## Drain-fluid proteins in human patients with versus without anastomotic leakage on day 4 after gastrointestinal surgery

Abdominal drain fluid from the fourth postoperative day was compared between patients with and without an anastomotic leak after gastrointestinal surgery. A leak exposes the peritoneum to intestinal or pancreatic contents and prolongs inflammation. Patients without a leak are at that stage usually recovering.

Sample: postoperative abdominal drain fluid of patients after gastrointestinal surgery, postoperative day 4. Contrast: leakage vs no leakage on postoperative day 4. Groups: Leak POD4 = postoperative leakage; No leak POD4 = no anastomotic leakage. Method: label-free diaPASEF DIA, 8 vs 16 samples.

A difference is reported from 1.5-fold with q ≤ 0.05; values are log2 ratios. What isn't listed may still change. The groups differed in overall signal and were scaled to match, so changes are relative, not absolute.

Of 1368 proteins compared, 1 was higher and 14 lower in “Leak POD4” than in “No leak POD4”.

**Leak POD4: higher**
  Stomatin (STOM); +1.5, 7/8 agree

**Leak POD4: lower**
  Alpha-2-HS-glycoprotein (AHSG); -1.9, 8/8 agree
  Biotinidase (BTD); -1.7, 8/8 agree
  Vitamin K-dependent protein Z (PROZ); -1.6, 7/8 agree
  Serum paraoxonase/arylesterase 1 (PON1); -1.5, 8/8 agree
  Beta-Ala-His dipeptidase (CNDP1); -1.5, 8/8 agree
  Carboxypeptidase N subunit 2 (CPN2); -1.4, 8/8 agree
  Serum paraoxonase/lactonase 3 (PON3); -1.4, 8/8 agree
  C4b-binding protein beta chain (C4BPB); -1.2, 7/8 agree
  Phosphatidylinositol-glycan-specific phospholipase D (GPLD1); -1.2, 8/8 agree
  Cadherin-1 (CDH1); -1.2, 7/7 agree
  Corticosteroid-binding globulin (SERPINA6); -1.1, 8/8 agree
  Histidine-rich glycoprotein (HRG); -1.0, 8/8 agree
  CD44 antigen (CD44); -1.0, 8/8 agree
  Vascular cell adhesion protein 1 (VCAM1); -0.8, 7/7 agree

Most lower proteins are liver-made plasma proteins, several of which fall during inflammation. These include fetuin-A (AHSG), paraoxonase 1, histidine-rich glycoprotein and corticosteroid-binding globulin. Leak fluid also carries somewhat more cell-derived material, so part of the drop in plasma proteins may reflect dilution by cells and debris rather than lower secretion.